## Homo sapiens BUB1B (Mitotic checkpoint serine/threonine-protein kinase BUB1 beta) [O60566] (entries 1 to 244 of 488)

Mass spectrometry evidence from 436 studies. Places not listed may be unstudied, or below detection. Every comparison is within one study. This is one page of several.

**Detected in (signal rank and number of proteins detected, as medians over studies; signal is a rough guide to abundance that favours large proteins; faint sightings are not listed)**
  KBM-7 cells — no. 700 of 7500 (1 study)
  RC-K8 cells — no. 790 of 7800 (1 study)
  OCI-Ly1 cells — no. 850 of 7900 (1 study)
  testis — no. 780 of 5700 (1 study)
  HEK293T cells (Homo sapiens with Severe acute respiratory syndrome coronavirus 2) — no. 810 of 5200 (1 study)
  LM2 cells — no. 970 of 7400 (1 study)
  embryoid bodies — no. 1000 of 7200 (1 study)
  NALM-6 cells — no. 1300 of 8100 (1 study)
  A673 cells — no. 1200 of 6300 (1 study)
  K029A cells — no. 1200 of 6600 (1 study)
  SEM cells — no. 1400 of 8100 (1 study)
  embryonic stem cells — no. 1500 of 7200 (5 studies, 970 to 2600)
  2-cell embryo — no. 1400 of 6100 (1 study)
  BT-20 cells — no. 1600 of 8100 (1 study)
  oocytes — no. 840 of 1900 (1 study)
  iPSC-derived cardiomyocyte differentiation culture — no. 1300 of 4400 (1 study)
  OVCAR-8 cells — no. 1600 of 6600 (1 study)
  SNU-C5 cells (Homo sapiens with Escherichia coli) — no. 2000 of 9100 (1 study)
  HAP1 cells — no. 1700 of 7000 (12 studies, middle half 1300 to 2000)
  JJN-3 cells — no. 2000 of 8400 (1 study)
  vertebra — no. 1700 of 5700 (1 study)
  SNU-C5 cells — no. 2000 of 8000 (1 study)
  stem cell-derived cerebral organoids — no. 1700 of 5600 (1 study)
  D283 Med cells — no. 2200 of 9600 (1 study)
  MAST109 cells — no. 2100 of 8700 (1 study)
  U1 cells (Homo sapiens with Human immunodeficiency virus 1) — no. 1800 of 6400 (1 study)
  Mast97 cells — no. 2200 of 8700 (1 study)
  293T cells — no. 2100 of 7600 (1 study)
  HaCaT cells (Homo sapiens with Human alphaherpesvirus 1) — no. 1800 of 5800 (1 study)
  U937 cells — no. 1800 of 5800 (5 studies, 1200 to 2000)
  293T cells (Homo sapiens with Severe acute respiratory syndrome coronavirus 2) — no. 2100 of 7600 (1 study)
  ChiPS4 cells — no. 1500 of 3900 (1 study)
  HL-60 cells — no. 1800 of 5600 (2 studies, 830 to 2800)
  Huh7 cells (Homo sapiens with Poliovirus) — no. 1000 of 1800 (1 study)
  A2780 cells — no. 2100 of 7600 (2 studies, 1800 to 2500)
  TEX cells — no. 2000 of 6800 (1 study)
  germinal vesicle oocytes — no. 1900 of 6000 (1 study)
  Flp-In T-REx 293 cells — no. 2300 of 8300 (1 study)
  Huh7 cells (Homo sapiens with Dengue virus) — no. 1100 of 1800 (1 study)
  A549 cells (Homo sapiens with Simian adenovirus Y25 with Severe acute respiratory syndrome coronavirus 2) — no. 2100 of 6400 (1 study)
  MEL202 R625G-DEG cells — no. 2300 of 7900 (1 study)
  HT-1080 cells — no. 2400 of 8200 (3 studies, 2300 to 3000)
  NT2-D1 cells — no. 1800 of 4800 (1 study)
  Hep3B2.1-7 cells — no. 2200 of 6600 (1 study)
  HaCaT cells — no. 2400 of 8400 (3 studies, 1800 to 5400)
  iPS cells — no. 2300 of 7100 (2 studies, 1600 to 3000)
  U2OS cells — no. 2200 of 6700 (11 studies, middle half 2100 to 2600)
  TIG-3 cells — no. 2200 of 6700 (1 study)
  Panc 10.05 cells — no. 2000 of 5500 (1 study)
  1321N1 cells — no. 2900 of 11000 (1 study)
  NCI-H929 cells — no. 2600 of 8500 (1 study)
  induced pluripotent stem cells — no. 2500 of 7700 (14 studies, middle half 1600 to 3500)
  T-ALL cells — no. 2500 of 7500 (1 study)
  Huh7 cells (Homo sapiens with Severe acute respiratory syndrome coronavirus 2) — no. 2500 of 7600 (1 study)
  RS4;11 cells — no. 2300 of 5800 (1 study)
  osteosarcoma cells — no. 2500 of 7100 (1 study)
  H9 embryonic stem cells — no. 2000 of 4600 (1 study)
  SK-N-BE(2) cells (Homo sapiens with Human alphaherpesvirus 3) — no. 2300 of 5600 (1 study)
  fibroblasts (Homo sapiens with Murine respirovirus) — no. 2600 of 7300 (1 study)
  cancer cell lines — no. 2500 of 6900 (2 studies, 1600 to 3500)
  cultured breast cell line — no. 2500 of 6900 (1 study)
  pelvis — no. 2300 of 5400 (1 study)
  HLE-B3 cells — no. 2100 of 4600 (1 study)
  KM12 cells — no. 2300 of 5500 (2 studies, 1500 to 3200)
  NCI-H1568 cells — no. 2700 of 7200 (1 study)
  MM.1S cells — no. 2700 of 7000 (3 studies, 1700 to 3800)
  HCCLM3 cells — no. 2400 of 5800 (1 study)
  RKO cells — no. 2600 of 6500 (6 studies, 1200 to 3600)
  MIA PaCa-2 cells — no. 2600 of 6500 (4 studies, 1300 to 4800)
  lymphoma cell lines — no. 3100 of 9100 (1 study)
  HUVEC-CS cells — no. 2500 of 5900 (1 study)
  Ewing sarcoma xenograft tumors (Homo sapiens with Mus musculus) — no. 2400 of 5600 (1 study)
  A549-ACE2 cells (Homo sapiens with Severe acute respiratory syndrome coronavirus 2) — no. 2600 of 6300 (1 study)
  RH36 cells — no. 2200 of 4300 (1 study)
  K562 cells — no. 2600 of 6200 (19 studies, middle half 1600 to 3200)
  SKOV3-IP1 cells — no. 2600 of 6300 (1 study)
  RPTEC/TERT1 cells — no. 2100 of 4000 (1 study)
  MDA-MB-231 cells — no. 2700 of 6400 (14 studies, middle half 1700 to 3400)
  KCNR cells — no. 3100 of 8700 (1 study)
  LS1034 cells — no. 3000 of 7900 (1 study)
  Ramos cells — no. 2800 of 6600 (3 studies, 1300 to 3600)
  HEK293 cells — no. 2900 of 7100 (31 studies, middle half 2200 to 3700)
  giant cell tumor of bone cells — no. 2900 of 7000 (1 study)
  hematopoietic stem cells — no. 2000 of 3500 (1 study)
  HT-29 cells — no. 3200 of 8300 (4 studies, 1300 to 6100)
  blastocyst — no. 2700 of 5800 (1 study)
  AC16 cells (Homo sapiens with Severe acute respiratory syndrome coronavirus 2) — no. 2300 of 4400 (1 study)
  GP2d cells — no. 2800 of 6200 (1 study)
  SaOS-2 cells — no. 3000 of 7000 (1 study)
  Hs 578T cells — no. 2600 of 5500 (1 study)
  CHME3 cells — no. 2200 of 3800 (1 study)
  HCT116 cells — no. 2900 of 6700 (17 studies, middle half 2500 to 3600)
  PANC-1 cells — no. 3000 of 7200 (4 studies, 2000 to 3800)
  KG-1 cells — no. 2800 of 6000 (1 study)
  SW480 cells — no. 3200 of 7900 (5 studies, 2100 to 4800)
  ovarian clear cell carcinoma cells — no. 2800 of 6100 (1 study)
  Jurkat cells — no. 3000 of 6800 (11 studies, middle half 2400 to 3600)
  T-REx-293 cells — no. 3100 of 7100 (2 studies, 2400 to 3800)
  AML cells — no. 2800 of 5700 (1 study)
  foreskin fibroblasts — no. 3200 of 7200 (1 study)
  MOLT-4 cells — no. 2800 of 5600 (2 studies, 2500 to 3100)
  PL-21 cells — no. 2800 of 5700 (1 study)
  urothelial cells (Homo sapiens with BK polyomavirus) — no. 3200 of 7500 (1 study)
  CCRF-CEM cells — no. 2300 of 3600 (1 study)
  Kasumi-1 cells — no. 2400 of 4200 (1 study)
  trophectoderm-like cells — no. 3500 of 8600 (1 study)
  imBMEP-A cells — no. 2300 of 3500 (1 study)
  urothelial cells — no. 3300 of 7500 (1 study)
  Ewing sarcoma cells — no. 3300 of 7300 (1 study)
  A549-ACE2 cells — no. 2900 of 5700 (2 studies, 2400 to 3500)
  glioblastoma cells — no. 3300 of 7200 (1 study)
  SH-SY5Y cells — no. 3500 of 8400 (9 studies, middle half 2600 to 4400)
  OV81.2 cells — no. 3300 of 7200 (1 study)
  SNU-423 cells — no. 3100 of 6600 (1 study)
  HEK293T cells — no. 3100 of 6300 (27 studies, middle half 1900 to 3500)
  tumor pericytes — no. 2900 of 5600 (1 study)
  pluripotent stem cells — no. 2900 of 5600 (1 study)
  HEK293 Flp-In cells — no. 3600 of 8400 (1 study)
  UM-UC-3 cells — no. 2800 of 5200 (1 study)
  Huh7 cells — no. 3400 of 7600 (7 studies, 1200 to 4900)
  SCaBER cells — no. 2900 of 5400 (1 study)
  THP-1 cells — no. 3100 of 6100 (5 studies, 1600 to 3600)
  H460 cells — no. 3200 of 6500 (1 study)
  22Rv1 cells — no. 3400 of 7000 (2 studies, 2600 to 4100)
  A549 cells — no. 3500 of 7300 (13 studies, middle half 3200 to 4800)
  SK-OV-3 cells — no. 2500 of 3900 (1 study)
  PC-3 cells — no. 3400 of 6900 (5 studies, 1600 to 5800)
  LS180 cells — no. 4200 of 11000 (1 study)
  DU145 cells — no. 3200 of 6200 (2 studies, 3200 to 3300)
  fibroblasts — no. 3500 of 7500 (2 studies, 2700 to 4400)
  H1299 cells — no. 3500 of 7500 (2 studies, 3200 to 3800)
  KM12L4a cells — no. 3100 of 5600 (1 study)
  NCI-H23 cells — no. 3000 of 5400 (2 studies, 650 to 5400)
  MD55A3 cells — no. 3600 of 7700 (1 study)
  LPS141 cells — no. 3800 of 8200 (1 study)
  143B cells — no. 2800 of 4500 (1 study)
  SKM-1 cells — no. 3200 of 6000 (1 study)
  LX-2 cells — no. 3600 of 7300 (2 studies, 3500 to 3700)
  OECM-1 cells — no. 3400 of 6700 (1 study)
  NB1 cells — no. 3800 of 8300 (2 studies, 3100 to 4600)
  cultured cancer cells — no. 3800 of 8300 (1 study)
  RPMI-8226 cells — no. 3300 of 6200 (2 studies, 2300 to 4300)
  A375 cells — no. 3600 of 7400 (4 studies, 2000 to 3900)
  SW1990 cells — no. 3600 of 7000 (1 study)
  SUM159PT cells — no. 3400 of 6400 (3 studies, 660 to 4100)
  UT-7 cells — no. 3300 of 5900 (1 study)
  SET-2 cells — no. 3300 of 5900 (1 study)
  cerebral organoids — no. 3200 of 5400 (1 study)
  HPAC cells — no. 3400 of 6100 (1 study)
  Huh7 cells (Homo sapiens with MERS coronavirus) — no. 3600 of 6900 (1 study)
  OCI-AML2 cells — no. 3400 of 6100 (1 study)
  T cells — no. 2900 of 4400 (1 study)
  KM12SM cells — no. 3600 of 6700 (1 study)
  MM6 cells — no. 3400 of 5900 (1 study)
  Huh7 cells (Homo sapiens with SARS coronavirus) — no. 3500 of 6500 (1 study)
  hTERT RPE-1 cells — no. 3900 of 7800 (2 studies, 3100 to 4600)
  prostate cancer cells — no. 3400 of 5800 (2 studies, 1400 to 5400)
  PLB-985 cells — no. 3400 of 5900 (1 study)
  SK-N-BE(2) cells — no. 3600 of 6600 (2 studies, 2800 to 4400)
  BT-549 cells — no. 3800 of 7200 (2 studies, 3100 to 4400)
  MDA-MB-468 cells — no. 3700 of 6700 (3 studies, 2800 to 4100)
  renal proximal tubular epithelial cells (Homo sapiens with BK polyomavirus) — no. 3900 of 7500 (1 study)
  HEL92.1.7 cells — no. 3400 of 5800 (1 study)
  Flp-In 293 cells — no. 3900 of 7700 (1 study)
  SK-MEL-28 cells — no. 4700 of 11000 (1 study)
  MCF7 cells — no. 4000 of 7800 (7 studies, 2800 to 6000)
  NB4 cells — no. 3500 of 6000 (1 study)
  AC16 cells — no. 3700 of 6500 (2 studies)
  RD cells — no. 4000 of 7700 (2 studies, 3400 to 4600)
  KMS-34 cells — no. 3100 of 4700 (1 study)
  NCI-H2030 cells — no. 4100 of 7900 (1 study)
  LNCaP AI cells — no. 3800 of 6700 (1 study)
  DAOY cells — no. 3500 of 5900 (2 studies, 2900 to 4200)
  BJ-5ta cells — no. 3700 of 6400 (1 study)
  HCT-15 cells — no. 3400 of 5400 (1 study)
  GAMG cells — no. 3900 of 7000 (2 studies, 3200 to 4500)
  placenta barrier model — no. 3900 of 7200 (1 study)
  neural progenitor cells — no. 4000 of 7500 (2 studies, 3700 to 4300)
  OCI-AML3 cells — no. 3600 of 6000 (1 study)
  ML-2 cells — no. 3600 of 5800 (1 study)
  BLM cells — no. 4100 of 7700 (1 study)
  Mono-Mac-6 cells — no. 3600 of 6000 (1 study)
  SW620 cells — no. 3900 of 6800 (3 studies, 3200 to 4300)
  soleus muscle — no. 3600 of 5800 (1 study)
  KG-1a cells — no. 3700 of 6000 (1 study)
  HFFF2 cells (Homo sapiens with Human betaherpesvirus 5) — no. 3900 of 6800 (1 study)
  LS174T cells — no. 3700 of 6000 (1 study)
  MFM223 and MDA-MB-231 cells — no. 4000 of 6900 (1 study)
  A431 cells — no. 4300 of 8000 (2 studies, 3800 to 4700)
  KM12C cells — no. 3900 of 6800 (1 study)
  colon cancer cells — no. 3800 of 6100 (1 study)
  iPSC-derived astrocytes (Homo sapiens with JC polyomavirus) — no. 4200 of 7600 (1 study)
  OCI-AML5 cells — no. 3700 of 5900 (1 study)
  renal proximal tubular epithelial cells — no. 4200 of 7500 (1 study)
  SD-1 cells — no. 3700 of 5700 (1 study)
  hCMEC/D3 cells — no. 3600 of 5500 (2 studies, 2000 to 5100)
  SK-MEL-147 cells — no. 4300 of 8000 (1 study)
  WM239A cells — no. 4100 of 7200 (1 study)
  HepG2 cells — no. 4400 of 8200 (7 studies, 2100 to 6600)
  MDA-MB-231-LM2 cells — no. 3700 of 5600 (1 study)
  vertebra bone marrow — no. 3600 of 5400 (1 study)
  MCF7 and T47D cells — no. 4200 of 7400 (1 study)
  DLD-1 cells — no. 4700 of 8900 (3 studies, 3400 to 5000)
  bone marrow mesenchymal stem cells — no. 4100 of 7100 (1 study)
  LM3 cells — no. 3600 of 5300 (1 study)
  induced hepatocytes — no. 3800 of 5900 (1 study)
  BT-474 cells — no. 3800 of 5800 (4 studies, 3100 to 3900)
  LNCaP cells — no. 4300 of 7400 (2 studies, 3700 to 4900)
  JeKo-1 cells — no. 3800 of 5500 (1 study)
  LP-1 cells — no. 4600 of 8100 (1 study)
  BE(2)-C cells — no. 4400 of 7400 (1 study)
  iPSC-derived cardiomyocytes — no. 5400 of 11000 (1 study)
  OPM-2 cells — no. 4600 of 8100 (1 study)
  osteoblasts — no. 4400 of 7100 (1 study)
  melanoma cells — no. 4600 of 7400 (1 study)
  T47D cells — no. 4100 of 5900 (3 studies, 3000 to 4100)
  OVCAR-3 cells — no. 5000 of 8700 (2 studies, 4800 to 5100)
  MelJuSo cells — no. 4400 of 6700 (1 study)
  AsPC-1 cells — no. 4400 of 6700 (1 study)
  HMC3 cells — no. 4800 of 8200 (1 study)
  HFFF-TERT fibroblasts (Homo sapiens with human cytomegalovirus) — no. 4600 of 7300 (1 study)
  SK-MEL-2 cells — no. 4400 of 6600 (1 study)
  RCC4 cells — no. 4300 of 6300 (1 study)
  mesangial cells — no. 4500 of 6800 (1 study)
  QBI-293 cells — no. 4500 of 7000 (1 study)
  MV4-11 cells — no. 5100 of 8400 (2 studies, 5000 to 5100)
  iPSC-derived macrophages — no. 5300 of 9100 (1 study)
  iPSC-derived midbrain progenitor cells — no. 4500 of 6700 (1 study)
  H441 cells — no. 4900 of 7600 (1 study)
  A549-hACE2 cells (Homo sapiens with Severe acute respiratory syndrome coronavirus 2) — no. 4700 of 6700 (1 study)
  MCF10A cells — no. 5300 of 8400 (2 studies, 4400 to 6200)
  1BR3-hTERT cells — no. 5000 of 7400 (1 study)
  NCI-H1975 cells — no. 5200 of 7900 (1 study)
  HMy2.C1R cells — no. 5200 of 7700 (1 study)
  mesenchymal stem cells — no. 5100 of 7500 (1 study)
  HFFF-TERT fibroblasts (Homo sapiens with Human betaherpesvirus 5) — no. 5300 of 7800 (1 study)
  PSN1 cells — no. 5900 of 8900 (1 study)
  KYSE-270 cells — no. 5700 of 8300 (1 study)
  Merkel cell carcinoma xenograft tumor (Homo sapiens with Mus musculus) — no. 6500 of 11000 (1 study)
  A549 cells (Homo sapiens with Influenza A virus) — no. 5900 of 8600 (1 study)

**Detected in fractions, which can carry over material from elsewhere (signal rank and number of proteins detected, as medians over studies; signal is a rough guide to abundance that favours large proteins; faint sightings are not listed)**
  Huh7 cells, cytoplasm — no. 1100 of 5700 (1 study)
  K562 cells, NP-40-soluble fraction — no. 1200 of 5400 (1 study)
  fibroblasts, cytosol — no. 1300 of 6100 (1 study)
  fibroblasts, cytosol (Homo sapiens with Murine respirovirus) — no. 1300 of 5900 (1 study)